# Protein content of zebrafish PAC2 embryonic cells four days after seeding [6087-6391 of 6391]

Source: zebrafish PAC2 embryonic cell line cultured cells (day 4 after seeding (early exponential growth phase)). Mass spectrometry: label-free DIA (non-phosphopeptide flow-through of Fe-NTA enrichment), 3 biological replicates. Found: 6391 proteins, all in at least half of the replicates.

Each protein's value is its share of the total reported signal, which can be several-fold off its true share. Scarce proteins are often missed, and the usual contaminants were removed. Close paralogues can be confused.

6087. paip2b – Polyadenylate-binding protein-interacting protein 2B [Q6PBS9]: 7.9 ppm
6088. tmem231 – Transmembrane protein 231 [Q7T316]: 7.9 ppm
6089. vps37d – Si:ch211-284f22.3 [A0A8M9PZ52]: 7.9 ppm
6090. epc1a – Enhancer of polycomb homolog [A0A0R4ICZ3]: 7.9 ppm
6091. si:ch1073-281m9.1 – Si:ch1073-281m9.1 [X1WG64]: 7.9 ppm, detected in 2 of 3
6092. ift140 – Intraflagellar transport protein 140 homolog isoform X1 [A0A8M9PXA0]: 7.9 ppm
6093. arhgef40 – Rho guanine nucleotide exchange factor (GEF) 40 [E7F579]: 7.9 ppm
6094. mettl18 – protein-histidine N-methyltransferase [B8A4F2]: 7.9 ppm
6095. sap130b – Histone deacetylase complex subunit SAP130b [B0S8H2]: 7.8 ppm
6096. taok2b – non-specific serine/threonine protein kinase [A0A8M3AY27]: 7.8 ppm
6097. wu:fi06b05 – Uncharacterized protein LOC327401 [Q6PCQ9]: 7.8 ppm
6098. vangl2 – Vang-like protein 2 [Q8UVJ6]: 7.8 ppm
6099. dnlz – DNL-type zinc finger protein [A1L1P7]: 7.8 ppm, detected in 2 of 3
6100. nhsl1a – NHS-like protein 1 isoform X9 [A0A8M2B5A5]: 7.8 ppm
6101. A0A8M6YVM4: 7.8 ppm
6102. recql – ATP-dependent DNA helicase [A0A8M9PHB7]: 7.8 ppm
6103. exoc6b – Exocyst complex component [A0A0R4ILM6]: 7.7 ppm
6104. iffo2a – Intermediate filament family orphan 2 isoform X1 [A0A8M2B974]: 7.7 ppm
6105. arl2bp – ADP-ribosylation factor-like protein 2-binding protein [Q7SYL1]: 7.7 ppm
6106. psmg4 – Proteasome (prosome, macropain) assembly chaperone 4 [A0A2R8QNS5]: 7.7 ppm
6107. psma6b – Proteasome subunit alpha type [Q6DGY8]: 7.7 ppm
6108. kdelr2 – ER lumen protein-retaining receptor 2 [Q6PEH1]: 7.7 ppm
6109. nuf2 – Kinetochore protein Nuf2 [Q7ZW63]: 7.7 ppm
6110. ezh2 – Histone-lysine N-methyltransferase EZH2 [Q08BS4]: 7.7 ppm
6111. rps6ka2 – Ribosomal protein S6 kinase [E7F164]: 7.7 ppm, detected in 2 of 3
6112. slc16a2 – Monocarboxylate transporter 8 [G8XYX6]: 7.6 ppm
6113. tlk2 – Serine/threonine-protein kinase tousled-like 2 [Q1ECX4]: 7.6 ppm
6114. unc5a – Netrin receptor UNC5 [A0A8M9PZC7]: 7.6 ppm
6115. prkd3 – Serine/threonine-protein kinase [A0A8M3B2L1]: 7.6 ppm
6116. gid8b/gid8a – Glucose-induced degradation protein 8-B homolog [E7FGY2]: 7.6 ppm, detected in 2 of 3
6117. map3k2 – Mitogen-activated protein kinase kinase kinase 2 [E7F683]: 7.6 ppm
6118. stag1a – Cohesin subunit SA [F1QNA7]: 7.5 ppm
6119. cd248b – Endosialin [E9QBZ7]: 7.5 ppm
6120. hspb7 – Heat shock protein beta-7 [Q5XJD0]: 7.5 ppm
6121. tnrc18 – Trinucleotide repeat-containing gene 18 protein isoform X5 [A0A8M1RDF0]: 7.5 ppm
6122. nfia – Nuclear factor 1 [A0A8M3AM79]: 7.5 ppm, detected in 2 of 3
6123. ckma – creatine kinase [A2BHA3]: 7.5 ppm
6124. ehbp1 – EH domain-binding protein 1 isoform X2 [A0A8M1QH99]: 7.5 ppm
6125. dalrd3 – DALR anticodon-binding domain-containing protein 3 [B0UXP8]: 7.4 ppm
6126. derl3 – Derlin [F1R121]: 7.4 ppm, detected in 2 of 3
6127. si:busm1-57f23.1 – Si:busm1-57f23.1 [Q4V9C0]: 7.4 ppm
6128. fbxl9 – F-box/LRR-repeat protein 2 isoform X1 [X1WDA2]: 7.4 ppm
6129. srek1 – Splicing regulatory glutamine/lysine-rich protein 1 [A0A8M2BCX1]: 7.4 ppm
6130. ipo8 – Importin-8 [A5WW24]: 7.4 ppm
6131. plekha1a – Pleckstrin homology domain-containing family A member 1a isoform X2 [A0A8M2B5K1]: 7.4 ppm
6132. zc3hc1 – Zinc finger, C3HC-type containing 1 [Q08BA2]: 7.4 ppm
6133. acss3 – Acyl-CoA synthetase short-chain family member 3, mitochondrial [A0A8N7TBI0]: 7.4 ppm
6134. ubr3 – E3 ubiquitin-protein ligase ubr3 [F1QJX5]: 7.3 ppm
6135. gpatch4 – G patch domain-containing protein 4 [A0A8M9NZA1]: 7.3 ppm, detected in 2 of 3
6136. dspb – Desmoplakin-B [A0A8M9PQ61]: 7.3 ppm
6137. nt5dc1 – 5'-nucleotidase domain-containing protein 1 [A7MBY0]: 7.3 ppm, detected in 2 of 3
6138. ctbs – Di-N-acetylchitobiase [Q504D9]: 7.3 ppm, detected in 2 of 3
6139. them4 – Acyl-coenzyme A thioesterase THEM4 [A1L2E6]: 7.3 ppm
6140. fxn – Frataxin, mitochondrial [A2RRV1]: 7.2 ppm
6141. kdm4ab – [histone H3]-trimethyl-L-lysine(9) demethylase [F1QNG0]: 7.2 ppm, detected in 2 of 3
6142. psmb10 – Proteasome subunit beta [F1QR78]: 7.2 ppm
6143. tapt1 – Transmembrane anterior posterior transformation protein 1 homolog [A2BIE7]: 7.2 ppm
6144. ptprma – Receptor-type tyrosine-protein phosphatase kappa [Q503S4]: 7.2 ppm
6145. hacd2 – Very-long-chain (3R)-3-hydroxyacyl-CoA dehydratase [Q803P3]: 7.2 ppm
6146. ptpn3 – protein-tyrosine-phosphatase [F1QLN8]: 7.2 ppm
6147. magi3a – Membrane-associated guanylate kinase, WW and PDZ domain-containing protein 3 [A0A0R4IGT8]: 7.1 ppm
6148. LOC100330744 – Uncharacterized protein isoform X1 [A0A8M9PTX6]: 7.1 ppm
6149. armc9 – LisH domain-containing protein ARMC9 [E7F187]: 7.1 ppm
6150. plce1 – Phosphoinositide phospholipase C [A0A8M9PWG9]: 7.1 ppm
6151. CH73-131E21.2 – LUC7 domain-containing protein [A3KMT0]: 7.1 ppm
6152. A0A8M6Z1I2: 7 ppm
6153. iba57 – Iron-sulfur cluster assembly factor IBA57, mitochondrial [B8JMH0]: 7 ppm
6154. tsc1b – TSC complex subunit 1b [E7FEJ0]: 7 ppm
6155. stx8 – Syntaxin-8 [Q7T361]: 7 ppm
6156. A0A8M9PY25: 7 ppm
6157. hmgn1b – Non-histone chromosomal protein HMG-like [A0A0R4IBX9]: 7 ppm
6158. gnl1 – Guanine nucleotide-binding protein-like 1 [Q1LXP8]: 6.9 ppm
6159. polr3d – DNA-directed RNA polymerase III subunit RPC4 [Q7ZWG2]: 6.9 ppm
6160. zdhhc13 – Putative palmitoyltransferase ZDHHC13 [A0A0R4IQZ2]: 6.9 ppm
6161. cog5 – Conserved oligomeric Golgi complex subunit 5 [A0A2R8RQB0]: 6.9 ppm
6162. ccdc6b – Ccdc6b protein [A0AUQ3]: 6.9 ppm, detected in 2 of 3
6163. mecp2 – Methyl-CpG-binding protein 2 [A8WIP2]: 6.8 ppm
6164. mbd3a – Methyl-CpG binding domain protein 3 [Q6TGX7]: 6.8 ppm
6165. kat2a – Histone acetyltransferase KAT2A [A0A0R4IXF6]: 6.8 ppm
6166. ubtd2 – Ubiquitin domain-containing protein 2 [Q6DG43]: 6.8 ppm
6167. lmbrd1 – Lysosomal cobalamin transport escort protein LMBD1 [Q5PR61]: 6.7 ppm
6168. polr3c – DNA-directed RNA polymerase III subunit RPC3 [Q7ZUX1]: 6.7 ppm, detected in 2 of 3
6169. tut4 – RNA uridylyltransferase [A0A8M1PS24]: 6.7 ppm
6170. si:ch73-27e22.1 – SLAM family member 5 [F1RA86]: 6.7 ppm
6171. tox – Thymocyte selection-associated high mobility group box [A0A2R8Q9T1]: 6.7 ppm
6172. A0A8M3AHT8: 6.7 ppm
6173. bcl9l – B-cell CLL/lymphoma 9-like protein isoform X2 [A0A8M2B5R5]: 6.7 ppm
6174. borcs6 – BLOC-1 related complex subunit 6 [Q1LVE2]: 6.7 ppm
6175. fam102bb – EEIG family member 2 isoform X1 [A0A8M2B7L8]: 6.7 ppm, detected in 2 of 3
6176. hikeshi – Protein Hikeshi [Q568T4]: 6.7 ppm
6177. wif1 – Wnt inhibitory factor 1 [Q9W6F9]: 6.6 ppm
6178. tnpo1 – Transportin-1 [A0A8N7TD97]: 6.6 ppm
6179. tdrd7b – Tudor domain-containing protein 7B [E7FDW8]: 6.6 ppm
6180. dse – Dermatan sulfate epimerase [Q5RGL8]: 6.6 ppm
6181. bbx – HMG box transcription factor BBX [A0A8M9PSV2]: 6.6 ppm, detected in 2 of 3
6182. spg11 – Spatacsin isoform 1 [D4HMK8]: 6.6 ppm
6183. si:ch211-198a12.6 – Si:ch211-198a12.6 [B8A688]: 6.5 ppm
6184. tefm – Transcription elongation factor, mitochondrial [Q0P4D6]: 6.5 ppm
6185. tmem201 – Transmembrane protein 201 [A4IG66]: 6.5 ppm
6186. wu:fi32h08 – Protein hinderin isoform X5 [A0A8M9PID5]: 6.5 ppm, detected in 2 of 3
6187. tmem168a – Transmembrane protein 168-A [Q1LUD1]: 6.5 ppm
6188. A0A8M2BB60: 6.5 ppm
6189. lin28a – Protein lin-28 homolog A [Q803L0]: 6.4 ppm
6190. pgap1 – GPI inositol-deacylase [A0A8M9PSV5]: 6.4 ppm
6191. dcun1d2a – DCN1-like protein [A0A8M9Q4G8]: 6.4 ppm
6192. sp3b – Transcription factor Sp3 isoform X1 [A0A8M2BD33]: 6.3 ppm
6193. mef2d – Myocyte enhancer factor 2D MEF2D [Q98870]: 6.3 ppm
6194. ttc9c – Tetratricopeptide repeat domain 9C [Q7ZUI3]: 6.3 ppm, detected in 2 of 3
6195. cnot4b – CCR4-NOT transcription complex subunit 4 [Q7SYD1]: 6.3 ppm
6196. pkdc – Protein kinase-like domain-containing [A0A0R4IMI8]: 6.3 ppm
6197. soul4 – SOUL4 [F2XG13]: 6.3 ppm
6198. fbxo38 – F-box only protein 38 isoform X1 [A0A8M2BH07]: 6.2 ppm
6199. rnf114 – E3 ubiquitin-protein ligase RNF114 [Q6J0N1]: 6.2 ppm
6200. si:dkey-119f1.1 – Structural maintenance of chromosomes protein 6 [A0A8M1NHD0]: 6.2 ppm
6201. tnfaip8l3 – Tumor necrosis factor alpha-induced protein 8-like protein 3 [Q7T3D0]: 6.2 ppm
6202. nudt18 – 8-oxo-dGDP phosphatase NUDT18 [Q568Q0]: 6.2 ppm
6203. cenpe – Centromere-associated protein E [A0A8M2BFG2]: 6.2 ppm
6204. poll – DNA polymerase lambda [Q6P0S1]: 6.1 ppm
6205. zgc:110158 – Uncharacterized protein LOC553590 isoform 1 [A0A0R4IGD1]: 6.1 ppm
6206. si:dkey-10c21.1 – Si:dkey-10c21.1 [B0S6V5]: 6.1 ppm, detected in 2 of 3
6207. exoc6 – Exocyst complex component [A0A8M2B218]: 6.1 ppm
6208. rcbtb1 – RCC1 and BTB domain-containing protein 1 isoform X1 [B8A4R1]: 6.1 ppm
6209. cldn11b – Claudin-11b [A4QNU3]: 6 ppm
6210. angel2 – Protein angel homolog 2 [Q5RGT6]: 6 ppm, detected in 2 of 3
6211. mrpl14 – Large ribosomal subunit protein uL14m [Q7ZUH5]: 6 ppm
6212. csnk1g2a – non-specific serine/threonine protein kinase [A0A8M2BIW9]: 6 ppm, detected in 2 of 3
6213. sema6cb – Sema domain, transmembrane domain (TM), and cytoplasmic domain, (Semaphorin) 6C isoform X6 [A0A8M3AJ43]: 6 ppm, detected in 2 of 3
6214. rb1cc1 – RB1-inducible coiled-coil protein 1 [E7FFM2]: 6 ppm
6215. vezt – Vezatin [A0A0R4IYV3]: 6 ppm, detected in 2 of 3
6216. si:dkey-121n8.7 – NACHT, LRR and PYD domains-containing protein 3 isoform X1 [A0A8M9PCI8]: 6 ppm
6217. mylz3 – Fast skeletal muscle myosin light polypeptide 3 [Q9I8U7]: 5.9 ppm, detected in 2 of 3
6218. castor2 – Cytosolic arginine sensor for mTORC1 subunit 2 [Q7ZVS6]: 5.9 ppm
6219. tpd52 – Tumor protein D52 [A0A0R4IDA7]: 5.9 ppm
6220. spag1a – Sperm-associated antigen 1A [F1RBN2]: 5.9 ppm
6221. pik3r3b – Phosphatidylinositol 3-kinase regulatory subunit gamma [A0A8M9PLR5]: 5.8 ppm
6222. gamt – Guanidinoacetate N-methyltransferase [Q71N41]: 5.8 ppm, detected in 2 of 3
6223. fbxo21 – F-box only protein 21 [A0A8N7T7V0]: 5.8 ppm
6224. cnbpb – CCHC-type zinc finger, nucleic acid-binding protein b [E7FCQ0]: 5.8 ppm, detected in 2 of 3
6225. sirt1 – protein acetyllysine N-acetyltransferase [E7F8W3]: 5.8 ppm
6226. hmox1a – Heme oxygenase [B0UXS0]: 5.7 ppm, detected in 2 of 3
6227. pdpk1b – 3-phosphoinositide-dependent protein kinase 1 [Q6NZV1]: 5.7 ppm
6228. si:dkey-23a13.2 – Roundabout homolog 4 [A0A8M2BJF0]: 5.7 ppm, detected in 2 of 3
6229. coq10b – Coenzyme Q-binding protein COQ10 homolog B, mitochondrial [Q567E6]: 5.7 ppm
6230. usp32 – Ubiquitin carboxyl-terminal hydrolase 32 [E7FCR5]: 5.7 ppm
6231. si:ch211-225b11.4 – Si:ch211-225b11.4 [A0A0R4IJI1]: 5.7 ppm
6232. tbc1d1 – TBC1 domain family member 4 [A0A8M2BFN8]: 5.6 ppm
6233. zfp36l2 – mRNA decay activator protein ZFP36 [F1QU82]: 5.6 ppm
6234. trmt44 – tRNA (uracil-O(2)-)-methyltransferase [E9QD66]: 5.6 ppm
6235. sypl1 – Synaptophysin-like 1 [X1WHJ9]: 5.5 ppm, detected in 2 of 3
6236. otud4 – OTU domain-containing protein 4 [A0A8M1P7L2]: 5.5 ppm
6237. shprh – E3 ubiquitin-protein ligase SHPRH isoform X2 [A0A8M3AU15]: 5.5 ppm
6238. tbc1d5 – TBC1 domain family member 5 [A0A8M2BHA5]: 5.4 ppm
6239. homer1b – Homer protein homolog 1 [A0A0R4INT7]: 5.4 ppm
6240. lrrc58b – Leucine-rich repeat-containing 58b [E7FF15]: 5.4 ppm
6241. kiaa0895l – Microtubule-associated tyrosine carboxypeptidase isoform X1 [E7F2R7]: 5.4 ppm
6242. dock8 – Dedicator of cytokinesis protein 8 isoform X2 [A0A8M3B500]: 5.3 ppm
6243. atp11a – Phospholipid-transporting ATPase [A0A8M9Q0D3]: 5.3 ppm
6244. arhgap17b – Rho GTPase-activating protein 17 [A0A2R8Q971]: 5.3 ppm
6245. arpp19b – cAMP-regulated phosphoprotein 19b isoform X1 [A0A8M3AZG3]: 5.3 ppm, detected in 2 of 3
6246. rflna – Family with sequence similarity 101, member A [Q8QHA4]: 5.3 ppm
6247. l2hgdh – L-2-hydroxyglutarate dehydrogenase, mitochondrial [B8A6D3]: 5.3 ppm
6248. si:ch211-195o20.7 – Cytospin-A [A0A8M3AUA8]: 5.3 ppm
6249. fmnl3 – Formin-like protein 3 [Q6NXC0]: 5.2 ppm
6250. stambpa – STAM-binding protein-like A [Q6TH47]: 5.2 ppm
6251. supt20 – Transcription factor SPT20 homolog isoform X2 [A0A8M2BJX2]: 5.2 ppm
6252. cttnbp2 – Cortactin-binding protein 2 [F1QFV1]: 5.2 ppm
6253. parp14rs1 – Poly [ADP-ribose] polymerase [B0UYL3]: 5.2 ppm
6254. lamtor5 – Ragulator complex protein LAMTOR5 [E7FA90]: 5.2 ppm, detected in 2 of 3
6255. ankrd49 – Ankyrin repeat domain 49 [F1RCG8]: 5.2 ppm, detected in 2 of 3
6256. tyw5 – tRNA wybutosine-synthesizing protein 5 [Q08BV2]: 5.2 ppm
6257. P0C8Y2 – UPF0729 protein C18orf32 homolog: 5.2 ppm
6258. A0A8M6Z4S0: 5.2 ppm
6259. A0A8M1RI72: 5.2 ppm
6260. si:ch1073-335m2.2 – Msx2-interacting protein [A0A8M1RHZ7]: 5.2 ppm
6261. ano9a – Anoctamin [E7F072]: 5.2 ppm, detected in 2 of 3
6262. ralaa – small monomeric GTPase [Q7T383]: 5.1 ppm, detected in 2 of 3
6263. phaf1 – Phagosome assembly factor 1 isoform X1 [A0A8M2B5N3]: 5.1 ppm
6264. fhl1b – Four and a half LIM domains protein 1 [F1Q7A2]: 5.1 ppm, detected in 2 of 3
6265. brd7 – Bromodomain-containing 7 [B0S7E1]: 5.1 ppm
6266. tjap1 – Tight junction-associated protein 1 isoform X1 [A0A8M9QNZ6]: 5.1 ppm
6267. fn1b – Fibronectin [A0A8M2B744]: 5 ppm, detected in 2 of 3
6268. nelfe – Negative elongation factor E [Q1LWQ2]: 5 ppm
6269. ift81 – Intraflagellar transport protein 81 homolog [Q6IVW2]: 5 ppm
6270. A0A8M9PQJ6: 5 ppm
6271. igf1rb – Tyrosine-protein kinase receptor [A0A8M1PBN6]: 5 ppm
6272. acyp1 – Acylphosphatase [A3KPA7]: 5 ppm, detected in 2 of 3
6273. nfkbiab – NF-kappa-B inhibitor alpha [Q7ZW68]: 5 ppm
6274. uqcc2 – Ubiquinol-cytochrome-c reductase complex assembly factor 2 [Q6PBU7]: 5 ppm, detected in 2 of 3
6275. scarb1 – Scavenger receptor class B member 1 [A0A0R4IDW0]: 4.9 ppm, detected in 2 of 3
6276. pcyt1ba – choline-phosphate cytidylyltransferase [A0A8M2B9I8]: 4.9 ppm
6277. si:ch211-262h13.3 – Si:ch211-262h13.3 [Q1LUV1]: 4.9 ppm
6278. pdzrn3b – E3 ubiquitin-protein ligase PDZRN3-B [E7FDW2]: 4.9 ppm
6279. stard3 – StAR-related lipid transfer protein 3 [Q9DFS4]: 4.9 ppm, detected in 2 of 3
6280. fam162a – Family with sequence similarity 162 member A [F1QIC6]: 4.9 ppm, detected in 2 of 3
6281. aif1l – Allograft inflammatory factor 1-like [Q6PBZ5]: 4.9 ppm, detected in 2 of 3
6282. si:ch73-103b11.2 – Myosin phosphatase Rho-interacting protein isoform X1 [A0A8M2B9V7]: 4.8 ppm
6283. zfyve27 – Protrudin [A0A8M2B732]: 4.8 ppm
6284. cwf19l2 – CWF19-like protein 2 [Q3LSS0]: 4.8 ppm
6285. mphosph8 – M-phase phosphoprotein 8 [B0S768]: 4.8 ppm
6286. si:ch73-234b20.5 – Si:ch73-234b20.5 [A0A8M1P6T1]: 4.8 ppm
6287. rnf123 – E3 ubiquitin-protein ligase RNF123 [A0A8M3AUY0]: 4.8 ppm
6288. atf7b – Cyclic AMP-dependent transcription factor ATF-7 [B3DIW4]: 4.8 ppm
6289. urb2 – Unhealthy ribosome biogenesis protein 2 homolog [B0V0U5]: 4.8 ppm
6290. ankrd16 – Ankyrin repeat domain-containing protein 16 [Q1LX89]: 4.7 ppm
6291. dhx34 – DEAH (Asp-Glu-Ala-His) box polypeptide 34 [A2BIE5]: 4.7 ppm
6292. col8a2 – Collagen alpha-2(VIII) chain isoform X1 [Q1LUA9]: 4.6 ppm
6293. mrps28 – Zgc:152965 [A0JME0]: 4.6 ppm
6294. znf609b – Novel protein similar to human KIAA1281 and KIAA0295 proteins [Q6ZM08]: 4.6 ppm, detected in 2 of 3
6295. ywhag2 – 14-3-3 protein gamma-1 [E7F354]: 4.6 ppm
6296. mto1 – Protein MTO1 homolog, mitochondrial isoform X3 [A0A8M9QE21]: 4.5 ppm
6297. plbd1a – Phospholipase B-like [B3DJ80]: 4.5 ppm, detected in 2 of 3
6298. tkfc – Triokinase/FMN cyclase [Q08CB4]: 4.5 ppm, detected in 2 of 3
6299. tmem41aa – Transmembrane protein 41A-A [Q502G2]: 4.5 ppm, detected in 2 of 3
6300. gpc6a – Glypican-6a isoform X1 [A0A8M9Q7F3]: 4.5 ppm
6301. si:ch73-106k19.2 – Glycine N-acyltransferase-like protein [A0A8M3B4A7]: 4.3 ppm, detected in 2 of 3
6302. micos10 – MICOS complex subunit MIC10 [Q0P405]: 4.3 ppm, detected in 2 of 3
6303. galcb – Galactocerebrosidase [Q7ZUD5]: 4.3 ppm, detected in 2 of 3
6304. ttc38 – Tetratricopeptide repeat protein 38 [A0A8M2B5G9]: 4.3 ppm
6305. wu:fa20b03 – Uncharacterized protein KIAA1143 homolog [F1Q4N6]: 4.3 ppm
6306. rbm27 – RNA-binding protein 27 isoform X5 [A0A8M2BFD3]: 4.2 ppm
6307. knop1 – Lysine-rich nucleolar protein 1 [B8A4H3]: 4.2 ppm
6308. zmynd8 – MYND-type zinc finger-containing chromatin reader ZMYND8 isoform X2 [A0A0R4ISB9]: 4.2 ppm, detected in 2 of 3
6309. ppp1r14bb – Ppp1r14b protein [Q7ZZ37]: 4.2 ppm, detected in 2 of 3
6310. baz2ba – Bromodomain adjacent to zinc finger domain protein 2B isoform X5 [A0A8M9PMJ6]: 4.2 ppm
6311. snx18b – Sorting nexin [Q5DTD0]: 4.2 ppm
6312. zgc:171601 – Uncharacterized protein zgc:171601 isoform X1 [A0A8M1RJH2]: 4.1 ppm, detected in 2 of 3
6313. arfgef3 – Brefeldin A-inhibited guanine nucleotide-exchange protein 3 [A0A8M3AYU1]: 4.1 ppm
6314. vps13d – Intermembrane lipid transfer protein VPS13D isoform X2 [A0A8M9PTG6]: 4.1 ppm
6315. apold1b – Apolipoprotein L6 isoform X1 [A0A8M2BE66]: 3.9 ppm
6316. hmgcra – 3-hydroxy-3-methylglutaryl coenzyme A reductase [A9JSZ0]: 3.9 ppm, detected in 2 of 3
6317. ndufs6 – NADH dehydrogenase [ubiquinone] iron-sulfur protein 6, mitochondrial [Q66I52]: 3.9 ppm, detected in 2 of 3
6318. pde4d – Phosphodiesterase [A0A8M3B1W5]: 3.8 ppm, detected in 2 of 3
6319. A0A8M9PLG3: 3.8 ppm, detected in 2 of 3
6320. kctd12.1 – BTB/POZ domain-containing protein KCTD12.1 [Q804Q4]: 3.8 ppm, detected in 2 of 3
6321. rchy1 – RING finger and CHY zinc finger domain-containing protein 1 [Q90ZZ0]: 3.8 ppm
6322. usp38 – Ubiquitin-specific peptidase 38 [F1RBA1]: 3.7 ppm
6323. ankrd11 – Ankyrin repeat domain-containing protein 11 [A0A8M2BE43]: 3.7 ppm
6324. mertka – receptor protein-tyrosine kinase [F1QWE3]: 3.7 ppm
6325. si:ch73-61d6.3 – Occludin [A0A8M1PUX9]: 3.7 ppm
6326. cox7a2a – Cytochrome c oxidase subunit 7A2, mitochondrial [Q504B4]: 3.7 ppm, detected in 2 of 3
6327. rfx2 – DNA-binding protein RFX2 [A0A8M2BEC2]: 3.7 ppm
6328. fam151b – Family with sequence similarity 151 member B [A2BGP9]: 3.6 ppm
6329. dop1a – Protein dopey-1 isoform X3 [A0A8M3AJB2]: 3.6 ppm
6330. zdhhc15b – Palmitoyltransferase ZDHHC15B [F1QXD3]: 3.6 ppm, detected in 2 of 3
6331. rfk – Riboflavin kinase [E7FE37]: 3.5 ppm, detected in 2 of 3
6332. prex1 – Phosphatidylinositol 3,4,5-trisphosphate-dependent Rac exchanger 1 protein isoform X1 [F1R6J2]: 3.5 ppm
6333. brd4 – Bromodomain-containing protein 4 [F1R5H6]: 3.5 ppm
6334. mest – Mesoderm-specific transcript [Q1L8N7]: 3.5 ppm, detected in 2 of 3
6335. fer – Tyrosine-protein kinase [A0A8M3ASR9]: 3.5 ppm
6336. plpp2a – Phospholipid phosphatase 2 [E7F890]: 3.4 ppm, detected in 2 of 3
6337. mtm1 – Myotubularin [Q32PM3]: 3.4 ppm
6338. syf2 – Pre-mRNA-splicing factor syf2 [Q6DGP2]: 3.4 ppm, detected in 2 of 3
6339. sra1 – Steroid receptor RNA activator 1 [A0A8M2BL77]: 3.3 ppm, detected in 2 of 3
6340. pcnp – PEST proteolytic signal-containing nuclear protein [A0A2R8QL91]: 3.3 ppm
6341. znf593 – Zinc finger protein 593 [E7FCM9]: 3.3 ppm
6342. dop1b – Protein DOP1B [A0A8M6Z8M9]: 3.3 ppm
6343. A0A8M6Z6E6: 3.2 ppm, detected in 2 of 3
6344. gabpb2b – GA-binding protein subunit beta-2 isoform X1 [Q0D273]: 3.1 ppm
6345. pbx1a – Pre-B-cell leukemia homeobox 1a isoform X1 [A0A8M6Z2J2]: 3.1 ppm
6346. sorl1 – Sortilin-related receptor [X1WHE3]: 3.1 ppm, detected in 2 of 3
6347. adnp2a – Activity-dependent neuroprotective protein 2a [A4QP16]: 3.1 ppm, detected in 2 of 3
6348. dtnbp1a – Dysbindin-A [Q7ZWE6]: 3 ppm, detected in 2 of 3
6349. ncoa6 – Nuclear receptor coactivator 6 isoform X2 [A0A8M1QK83]: 3 ppm, detected in 2 of 3
6350. mcfd2 – Mcfd2 protein [Q5XJ39]: 3 ppm, detected in 2 of 3
6351. sec14l1 – SEC14-like 1 (S. cerevisiae) [Q803G8]: 2.9 ppm
6352. slc25a46 – Mitochondrial outer membrane protein SLC25A46 [Q6DGU5]: 2.9 ppm, detected in 2 of 3
6353. taf3 – Transcription initiation factor TFIID subunit 3 [Q5RH27]: 2.9 ppm
6354. brcc3 – Lys-63-specific deubiquitinase [A0A8M3B525]: 2.9 ppm
6355. rpz2 – Rapunzel 2 [B9VEN1]: 2.9 ppm, detected in 2 of 3
6356. fbln7 – Fibulin-7 isoform X3 [A0A8M3AZF9]: 2.8 ppm, detected in 2 of 3
6357. hnrnph3 – Heterogeneous nuclear ribonucleoprotein H3 (2H9) [A0A2R8QRA7]: 2.8 ppm
6358. mif4gda – MIF4G domain-containing protein A [B0UXU6]: 2.7 ppm, detected in 2 of 3
6359. mtmr8 – Phosphatidylinositol-3,5-bisphosphate 3-phosphatase MTMR8 [Q6TEL0]: 2.7 ppm
6360. acap2b – Arf-GAP with coiled-coil, ANK repeat and PH domain-containing protein [A7E2I2]: 2.7 ppm, detected in 2 of 3
6361. rbck1 – RanBP-type and C3HC4-type zinc finger-containing protein 1 [Q6GMF9]: 2.5 ppm
6362. mmp2 – 72 kDa type IV collagenase [Q7SZM5]: 2.5 ppm, detected in 2 of 3
6363. polr1g – CD3e molecule, epsilon associated protein isoform 3 [A0A8M9QLJ2]: 2.4 ppm
6364. crtc3 – CREB-regulated transcription coactivator 3 isoform X1 [A0A8M2BDX8]: 2.3 ppm, detected in 2 of 3
6365. acyp2 – Acylphosphatase [E7EXH3]: 2.3 ppm
6366. hoxb6a – Homeobox protein Hox-B6a [P15861]: 2.3 ppm
6367. taf8 – Transcription initiation factor TFIID subunit 8 [Q6P0T2]: 2.3 ppm, detected in 2 of 3
6368. plp2b – Proteolipid protein 2 [B0S6H4]: 2.2 ppm, detected in 2 of 3
6369. zgc:77929 – UPF0669 protein C6orf120 homolog [Q6NZZ3]: 2.1 ppm
6370. pam16 – Mitochondrial import inner membrane translocase subunit tim16 [Q6PBL0]: 2.1 ppm, detected in 2 of 3
6371. hmgn6 – High mobility group nucleosome-binding domain 6 [E7FFT5]: 2.1 ppm
6372. etnk2 – ethanolamine kinase [Q4V9F4]: 2 ppm, detected in 2 of 3
6373. ccna2 – Cyclin-A2 [Q6NV43]: 2 ppm, detected in 2 of 3
6374. erg28 – Ergosterol biosynthesis 28 homolog [A0A2R8QCL8]: 2 ppm
6375. adck2 – AarF domain-containing kinase 2 [A0A8M9PXA8]: 1.9 ppm
6376. slmapb – Sarcolemma associated protein [Q7ZVP6]: 1.8 ppm, detected in 2 of 3
6377. rab3ip – Zgc:110270 [Q503R3]: 1.6 ppm, detected in 2 of 3
6378. nbn – Nibrin [Q5I2W8]: 1.6 ppm
6379. fyna – Tyrosine-protein kinase fyna [Q6EWH2]: 1.4 ppm, detected in 2 of 3
6380. tubgcp5 – Gamma-tubulin complex component [F1QBQ4]: 1.4 ppm
6381. A0A8M6Z232: 1.3 ppm
6382. chd3 – Chromodomain-helicase-DNA-binding protein 3 isoform X3 [A0A8M2BK27]: 1 ppm, detected in 2 of 3
6383. marcksb – Myristoylated alanine-rich C-kinase substrate [F6NXD5]: 1 ppm
6384. marf1 – Meiosis regulator and mRNA stability factor 1 [A0A8M9PMC7]: 0.86 ppm, detected in 2 of 3
6385. sdhaf4 – Succinate dehydrogenase assembly factor 4, mitochondrial [Q6ZM41]: 0.85 ppm, detected in 2 of 3
6386. bcl2l10 – BCL2-like 10 [Q8UWD5]: 0.82 ppm, detected in 2 of 3
6387. arid1b – AT-rich interactive domain 1B (SWI1-like) [A0A0R4ISW4]: 0.75 ppm, detected in 2 of 3
6388. dpy30 – Protein dpy-30 homolog [B8JMZ3]: 0.5 ppm, detected in 2 of 3
6389. ablim1a – Actin-binding LIM protein 1a isoform X5 [A0A8M6Z9H1]: 0.43 ppm
6390. si:rp71-46j2.7 – Si:rp71-46j2.7 [A0A140LGW1]: 0.4 ppm
6391. ptmaa – Prothymosin alpha-A [Q6NV32]: 0.069 ppm, detected in 2 of 3